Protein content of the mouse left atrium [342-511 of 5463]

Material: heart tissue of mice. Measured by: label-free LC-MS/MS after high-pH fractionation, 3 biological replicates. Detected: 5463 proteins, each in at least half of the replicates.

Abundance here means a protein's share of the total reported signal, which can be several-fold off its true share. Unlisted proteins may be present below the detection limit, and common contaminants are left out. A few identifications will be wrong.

{"symbol": "Coq9", "protein_name": "Ubiquinone biosynthesis protein COQ9, mitochondrial", "abundance (ppm)": 520}
{"symbol": "Fabp5", "protein_name": "Fatty acid-binding protein 5", "abundance (ppm)": 520}
{"symbol": "Mup14", "protein_name": "major urinary protein 14", "abundance (ppm)": 520}
{"symbol": "Hk2", "protein_name": "Hexokinase-2", "abundance (ppm)": 510}
{"symbol": "Map4", "protein_name": "Microtubule-associated protein 4", "abundance (ppm)": 510}
{"symbol": "Gm5641", "protein_name": "predicted gene 5641", "abundance (ppm)": 510}
{"symbol": "Ndufa12", "protein_name": "NADH dehydrogenase (ubiquinone) 1 alpha subcomplex, 12", "abundance (ppm)": 510}
{"symbol": "Txlnb", "protein_name": "Beta-taxilin", "abundance (ppm)": 510}
{"symbol": "Ndufa5", "protein_name": "NADH dehydrogenase [ubiquinone] 1 alpha subcomplex subunit 5", "abundance (ppm)": 510}
{"symbol": "Ndufa7", "protein_name": "NADH dehydrogenase [ubiquinone] 1 alpha subcomplex subunit 7", "abundance (ppm)": 500}
{"symbol": "Glud1", "protein_name": "Glutamate dehydrogenase 1, mitochondrial", "abundance (ppm)": 500}
{"symbol": "Slc25a13", "protein_name": "Electrogenic aspartate/glutamate antiporter SLC25A13, mitochondrial", "abundance (ppm)": 500}
{"symbol": "Hmgb1", "protein_name": "High mobility group protein B1", "abundance (ppm)": 500}
{"symbol": "Rpl3", "protein_name": "Large ribosomal subunit protein uL3", "abundance (ppm)": 500}
{"symbol": "Rpsa", "protein_name": "Small ribosomal subunit protein uS2", "abundance (ppm)": 500}
{"symbol": "Uqcrh", "protein_name": "Cytochrome b-c1 complex subunit 6, mitochondrial", "abundance (ppm)": 490}
{"symbol": "Atp5f1e", "protein_name": "ATP synthase F(1) complex subunit epsilon, mitochondrial", "abundance (ppm)": 490}
{"symbol": "Rpl7a", "protein_name": "Large ribosomal subunit protein eL8", "abundance (ppm)": 490}
{"symbol": "Ndufs4", "protein_name": "NADH dehydrogenase (ubiquinone) Fe-S protein 4", "abundance (ppm)": 480}
{"symbol": "Letm1", "protein_name": "Mitochondrial proton/calcium exchanger protein", "abundance (ppm)": 480}
{"symbol": "H2ac20/Hist2h2aa1", "protein_name": "Histone H2A type 2-C", "abundance (ppm)": 480}
{"symbol": "Lmnb1", "protein_name": "Lamin-B1", "abundance (ppm)": 480}
{"symbol": "Tagln2", "protein_name": "Transgelin-2", "abundance (ppm)": 480}
{"symbol": "Atp1b1", "protein_name": "Sodium/potassium-transporting ATPase subunit beta-1", "abundance (ppm)": 480}
{"symbol": "Tf", "protein_name": "Serotransferrin", "abundance (ppm)": 480}
{"symbol": "Pgm5", "protein_name": "Phosphoglucomutase-like protein 5", "abundance (ppm)": 480}
{"symbol": "Hint2", "protein_name": "Adenosine 5'-monophosphoramidase HINT2", "abundance (ppm)": 470}
{"symbol": "H1-0", "protein_name": "Histone H1.0", "abundance (ppm)": 470}
{"symbol": "Rps3a", "protein_name": "Small ribosomal subunit protein eS1", "abundance (ppm)": 470}
{"symbol": "Lamb1", "protein_name": "Laminin subunit beta-1", "abundance (ppm)": 470}
{"symbol": "Pcbp1", "protein_name": "Poly(rC)-binding protein 1", "abundance (ppm)": 470}
{"symbol": "Atp5mf", "protein_name": "ATP synthase F(0) complex subunit f, mitochondrial", "abundance (ppm)": 460}
{"symbol": "Ddt", "protein_name": "D-dopachrome decarboxylase", "abundance (ppm)": 460}
{"symbol": "Suclg2", "protein_name": "Succinate--CoA ligase [GDP-forming] subunit beta, mitochondrial", "abundance (ppm)": 460}
{"symbol": "Canx", "protein_name": "Calnexin", "abundance (ppm)": 460}
{"symbol": "Serpinb6a", "protein_name": "serine (or cysteine) peptidase inhibitor, clade B, member 6a", "abundance (ppm)": 450}
{"symbol": "Ndufb9", "protein_name": "NADH dehydrogenase [ubiquinone] 1 beta subcomplex subunit 9", "abundance (ppm)": 450}
{"symbol": "Ctsd", "protein_name": "Cathepsin D", "abundance (ppm)": 450}
{"symbol": "Cfl2", "protein_name": "Cofilin-2", "abundance (ppm)": 440}
{"symbol": "Hnrnpu", "protein_name": "Heterogeneous nuclear ribonucleoprotein U", "abundance (ppm)": 440}
{"symbol": "Tpm4", "protein_name": "Tropomyosin alpha-4 chain", "abundance (ppm)": 440}
{"symbol": "Myl1", "protein_name": "Myosin light chain 1/3, skeletal muscle isoform", "abundance (ppm)": 440}
{"symbol": "Tkt", "protein_name": "Transketolase", "abundance (ppm)": 440}
{"symbol": "Clybl", "protein_name": "Citramalyl-CoA lyase, mitochondrial", "abundance (ppm)": 440}
{"symbol": "Tppp3", "protein_name": "Tubulin polymerization-promoting protein family member 3", "abundance (ppm)": 440}
{"symbol": "Cct5", "protein_name": "T-complex protein 1 subunit epsilon", "abundance (ppm)": 440}
{"symbol": "Ywhah", "protein_name": "14-3-3 protein eta", "abundance (ppm)": 440}
{"symbol": "Pdcd6ip", "protein_name": "Programmed cell death 6-interacting protein", "abundance (ppm)": 440}
{"symbol": "Rplp0", "protein_name": "Large ribosomal subunit protein uL10", "abundance (ppm)": 430}
{"symbol": "Mccc2", "protein_name": "Methylcrotonoyl-CoA carboxylase beta chain, mitochondrial", "abundance (ppm)": 430}
{"symbol": "Ehd1", "protein_name": "EH domain-containing protein 1", "abundance (ppm)": 430}
{"symbol": "Pdia6", "protein_name": "protein disulfide isomerase associated 6", "abundance (ppm)": 430}
{"symbol": "Tpt1", "protein_name": "Translationally-controlled tumor protein", "abundance (ppm)": 420}
{"symbol": "Lta4h", "protein_name": "Leukotriene A-4 hydrolase", "abundance (ppm)": 420}
{"symbol": "Cox7a1", "protein_name": "Cytochrome c oxidase subunit 7A1, mitochondrial", "abundance (ppm)": 420}
{"symbol": "Eif4a1", "protein_name": "Eukaryotic initiation factor 4A-I", "abundance (ppm)": 420}
{"symbol": "Mmut", "protein_name": "Methylmalonyl-CoA mutase, mitochondrial", "abundance (ppm)": 420}
{"symbol": "Rnh1", "protein_name": "Ribonuclease inhibitor", "abundance (ppm)": 420}
{"symbol": "Rpl6", "protein_name": "Large ribosomal subunit protein eL6", "abundance (ppm)": 420}
{"symbol": "Ezr", "protein_name": "Ezrin", "abundance (ppm)": 420}
{"symbol": "Cct7", "protein_name": "T-complex protein 1 subunit eta", "abundance (ppm)": 410}
{"symbol": "Taldo1", "protein_name": "Transaldolase", "abundance (ppm)": 410}
{"symbol": "Ndufs8", "protein_name": "NADH dehydrogenase [ubiquinone] iron-sulfur protein 8, mitochondrial", "abundance (ppm)": 410}
{"symbol": "Gnb2", "protein_name": "Guanine nucleotide-binding protein G(I)/G(S)/G(T) subunit beta-2", "abundance (ppm)": 410}
{"symbol": "Npepps", "protein_name": "Puromycin-sensitive aminopeptidase", "abundance (ppm)": 400}
{"symbol": "Anxa11", "protein_name": "Annexin A11", "abundance (ppm)": 400}
{"symbol": "Anxa1", "protein_name": "Annexin A1", "abundance (ppm)": 400}
{"symbol": "S100a1", "protein_name": "S100 calcium binding protein A1", "abundance (ppm)": 400}
{"symbol": "Psmd2", "protein_name": "26S proteasome non-ATPase regulatory subunit 2", "abundance (ppm)": 390}
{"symbol": "Atp5if1", "protein_name": "ATPase inhibitor, mitochondrial", "abundance (ppm)": 390}
{"symbol": "Col6a1", "protein_name": "Collagen alpha-1(VI) chain", "abundance (ppm)": 390}
{"symbol": "Trap1", "protein_name": "Heat shock protein 75 kDa, mitochondrial", "abundance (ppm)": 390}
{"symbol": "Snd1", "protein_name": "Staphylococcal nuclease domain-containing protein 1", "abundance (ppm)": 390}
{"symbol": "Rack1", "protein_name": "Small ribosomal subunit protein RACK1", "abundance (ppm)": 390}
{"symbol": "Psmc4", "protein_name": "26S proteasome regulatory subunit 6B", "abundance (ppm)": 390}
{"symbol": "Atp5f1d", "protein_name": "ATP synthase F(1) complex subunit delta, mitochondrial", "abundance (ppm)": 390}
{"symbol": "Dars1", "protein_name": "Aspartate--tRNA ligase, cytoplasmic", "abundance (ppm)": 390}
{"symbol": "Rps8", "protein_name": "Small ribosomal subunit protein eS8", "abundance (ppm)": 390}
{"symbol": "Adssl1", "protein_name": "adenylosuccinate synthetase like 1", "abundance (ppm)": 380}
{"symbol": "Reep5", "protein_name": "receptor accessory protein 5", "abundance (ppm)": 380}
{"symbol": "Tln2", "protein_name": "talin 2", "abundance (ppm)": 380}
{"symbol": "Dglucy", "protein_name": "D-glutamate cyclase, mitochondrial", "abundance (ppm)": 380}
{"symbol": "Scp2", "protein_name": "Sterol carrier protein 2", "abundance (ppm)": 380}
{"symbol": "Ttr", "protein_name": "Transthyretin", "abundance (ppm)": 380}
{"symbol": "Utrn", "protein_name": "utrophin", "abundance (ppm)": 380}
{"symbol": "Cct6a", "protein_name": "chaperonin containing Tcp1, subunit 6a (zeta)", "abundance (ppm)": 380}
{"symbol": "Mtatp8", "protein_name": "ATP synthase F(0) complex subunit 8", "abundance (ppm)": 380}
{"symbol": "H2bc7/H2bc4/H2bc18", "protein_name": "Histone H2B type 1-F/J/L", "abundance (ppm)": 370}
{"symbol": "Acad9", "protein_name": "Complex I assembly factor ACAD9, mitochondrial", "abundance (ppm)": 370}
{"symbol": "Rps16", "protein_name": "Small ribosomal subunit protein uS9", "abundance (ppm)": 370}
{"symbol": "Psap", "protein_name": "prosaposin", "abundance (ppm)": 370}
{"symbol": "Cbr1", "protein_name": "Carbonyl reductase [NADPH] 1", "abundance (ppm)": 370}
{"symbol": "Rpl5", "protein_name": "Large ribosomal subunit protein uL18", "abundance (ppm)": 370}
{"symbol": "Camk2d", "protein_name": "calcium/calmodulin-dependent protein kinase II, delta", "abundance (ppm)": 370}
{"symbol": "Itgb1", "protein_name": "Integrin beta-1", "abundance (ppm)": 370}
{"symbol": "Glod4", "protein_name": "Glyoxalase domain-containing protein 4", "abundance (ppm)": 370}
{"symbol": "Rpl12", "protein_name": "Large ribosomal subunit protein uL11", "abundance (ppm)": 370}
{"symbol": "Acadsb", "protein_name": "Short/branched chain specific acyl-CoA dehydrogenase, mitochondrial", "abundance (ppm)": 360}
{"symbol": "Jup", "protein_name": "Junction plakoglobin", "abundance (ppm)": 360}
{"symbol": "Sec31a", "protein_name": "Protein transport protein Sec31A", "abundance (ppm)": 360}
{"symbol": "Gm20547", "protein_name": "predicted gene 20547", "abundance (ppm)": 360}
{"symbol": "Eif3a", "protein_name": "Eukaryotic translation initiation factor 3 subunit A", "abundance (ppm)": 360}
{"symbol": "Rab1a", "protein_name": "Ras-related protein Rab-1A", "abundance (ppm)": 360}
{"symbol": "Apool", "protein_name": "MICOS complex subunit Mic27", "abundance (ppm)": 360}
{"symbol": "Vapb", "protein_name": "vesicle-associated membrane protein, associated protein B and C", "abundance (ppm)": 360}
{"symbol": "Clic4", "protein_name": "Chloride intracellular channel protein 4", "abundance (ppm)": 360}
{"symbol": "Rpl8", "protein_name": "Large ribosomal subunit protein uL2", "abundance (ppm)": 350}
{"symbol": "Pabpc4", "protein_name": "poly(A) binding protein, cytoplasmic 4", "abundance (ppm)": 350}
{"symbol": "Ncl", "protein_name": "Nucleolin", "abundance (ppm)": 350}
{"symbol": "Sorbs2", "protein_name": "sorbin and SH3 domain containing 2", "abundance (ppm)": 350}
{"symbol": "Xirp1", "protein_name": "xin actin-binding repeat containing 1", "abundance (ppm)": 350}
{"symbol": "Fermt2", "protein_name": "Fermitin family homolog 2", "abundance (ppm)": 350}
{"symbol": "Snca", "protein_name": "Alpha-synuclein", "abundance (ppm)": 350}
{"symbol": "Grhpr", "protein_name": "Glyoxylate reductase/hydroxypyruvate reductase", "abundance (ppm)": 350}
{"symbol": "Anp32a", "protein_name": "Acidic leucine-rich nuclear phosphoprotein 32 family member A", "abundance (ppm)": 350}
{"symbol": "Tmsb4x", "protein_name": "Thymosin beta-4", "abundance (ppm)": 350}
{"symbol": "Ppp1ca", "protein_name": "Serine/threonine-protein phosphatase PP1-alpha catalytic subunit", "abundance (ppm)": 340}
{"symbol": "Ahcy", "protein_name": "Adenosylhomocysteinase", "abundance (ppm)": 340}
{"symbol": "Rpl10a", "protein_name": "ribosomal protein L10A", "abundance (ppm)": 340}
{"symbol": "Nid1", "protein_name": "Nidogen-1", "abundance (ppm)": 340}
{"symbol": "Uqcr10", "protein_name": "Cytochrome b-c1 complex subunit 9", "abundance (ppm)": 340}
{"symbol": "Me3", "protein_name": "NADP-dependent malic enzyme, mitochondrial", "abundance (ppm)": 340}
{"symbol": "Bpgm", "protein_name": "Bisphosphoglycerate mutase", "abundance (ppm)": 340}
{"symbol": "Dctn1", "protein_name": "Dynactin subunit 1", "abundance (ppm)": 340}
{"symbol": "Atox1", "protein_name": "Copper transport protein ATOX1", "abundance (ppm)": 340}
{"symbol": "Bag3", "protein_name": "BAG family molecular chaperone regulator 3", "abundance (ppm)": 340}
{"symbol": "Copa", "protein_name": "Coatomer subunit alpha", "abundance (ppm)": 340}
{"symbol": "Rps19", "protein_name": "Small ribosomal subunit protein eS19", "abundance (ppm)": 330}
{"symbol": "S100a10", "protein_name": "Protein S100-A10", "abundance (ppm)": 330}
{"symbol": "Rps20", "protein_name": "Small ribosomal subunit protein uS10", "abundance (ppm)": 330}
{"symbol": "H4c1", "protein_name": "Histone H4", "abundance (ppm)": 330}
{"symbol": "Rpl17", "protein_name": "Large ribosomal subunit protein uL22", "abundance (ppm)": 330}
{"symbol": "Hibadh", "protein_name": "3-hydroxyisobutyrate dehydrogenase, mitochondrial", "abundance (ppm)": 330}
{"symbol": "Ran", "protein_name": "GTP-binding nuclear protein Ran", "abundance (ppm)": 330}
{"symbol": "Dbi", "protein_name": "diazepam binding inhibitor", "abundance (ppm)": 330}
{"symbol": "Calu", "protein_name": "Calumenin", "abundance (ppm)": 330}
{"symbol": "Afg3l2", "protein_name": "Mitochondrial inner membrane m-AAA protease component AFG3L2", "abundance (ppm)": 330}
{"symbol": "Smpx", "protein_name": "Small muscular protein", "abundance (ppm)": 330}
{"symbol": "Cap1", "protein_name": "Adenylyl cyclase-associated protein 1", "abundance (ppm)": 330}
{"symbol": "Adh5", "protein_name": "Alcohol dehydrogenase class-3", "abundance (ppm)": 330}
{"symbol": "Aco1", "protein_name": "Cytoplasmic aconitate hydratase", "abundance (ppm)": 320}
{"symbol": "Ppl", "protein_name": "periplakin", "abundance (ppm)": 320}
{"symbol": "Ndufa11", "protein_name": "NADH dehydrogenase (ubiquinone) 1 alpha subcomplex 11", "abundance (ppm)": 320}
{"symbol": "Flnb", "protein_name": "Filamin-B", "abundance (ppm)": 320}
{"symbol": "Dnm2", "protein_name": "Dynamin-2", "abundance (ppm)": 320}
{"symbol": "Ak2", "protein_name": "Adenylate kinase 2, mitochondrial", "abundance (ppm)": 320}
{"symbol": "Ndufb7", "protein_name": "NADH dehydrogenase [ubiquinone] 1 beta subcomplex subunit 7", "abundance (ppm)": 320}
{"symbol": "Iars2", "protein_name": "Isoleucine--tRNA ligase, mitochondrial", "abundance (ppm)": 320}
{"symbol": "Psma7", "protein_name": "Proteasome subunit alpha type-7", "abundance (ppm)": 320}
{"symbol": "Tns1", "protein_name": "Tensin-1", "abundance (ppm)": 320}
{"symbol": "Gfm1", "protein_name": "Elongation factor G, mitochondrial", "abundance (ppm)": 320}
{"symbol": "Rps4x", "protein_name": "Small ribosomal subunit protein eS4", "abundance (ppm)": 310}
{"symbol": "Ccn2", "protein_name": "CCN family member 2", "abundance (ppm)": 310}
{"symbol": "Psma1", "protein_name": "Proteasome subunit alpha type-1", "abundance (ppm)": 310}
{"symbol": "Rpn1", "protein_name": "Dolichyl-diphosphooligosaccharide--protein glycosyltransferase subunit 1", "abundance (ppm)": 310}
{"symbol": "Pgam1", "protein_name": "Phosphoglycerate mutase 1", "abundance (ppm)": 310}
{"symbol": "Vps35", "protein_name": "Vacuolar protein sorting-associated protein 35", "abundance (ppm)": 310}
{"symbol": "Usp5", "protein_name": "Ubiquitin carboxyl-terminal hydrolase 5", "abundance (ppm)": 310}
{"symbol": "Rab6a", "protein_name": "Ras-related protein Rab-6A", "abundance (ppm)": 310}
{"symbol": "Mif", "protein_name": "Macrophage migration inhibitory factor", "abundance (ppm)": 310}
{"symbol": "Lum", "protein_name": "Lumican", "abundance (ppm)": 310}
{"symbol": "Dysf", "protein_name": "Dysferlin", "abundance (ppm)": 310}
{"symbol": "Rps5", "protein_name": "Small ribosomal subunit protein uS7", "abundance (ppm)": 310}
{"symbol": "Dpysl3", "protein_name": "Dihydropyrimidinase-related protein 3", "abundance (ppm)": 310}
{"symbol": "Speg", "protein_name": "SPEG complex locus", "abundance (ppm)": 310}
{"symbol": "Hspb6", "protein_name": "Heat shock protein beta-6", "abundance (ppm)": 310}
{"symbol": "Gsta4", "protein_name": "Glutathione S-transferase A4", "abundance (ppm)": 310}
{"symbol": "Kpnb1", "protein_name": "Importin subunit beta-1", "abundance (ppm)": 310}
{"symbol": "Ywhab", "protein_name": "14-3-3 protein beta/alpha", "abundance (ppm)": 300}
{"symbol": "Hnrnpm", "protein_name": "Heterogeneous nuclear ribonucleoprotein M", "abundance (ppm)": 300}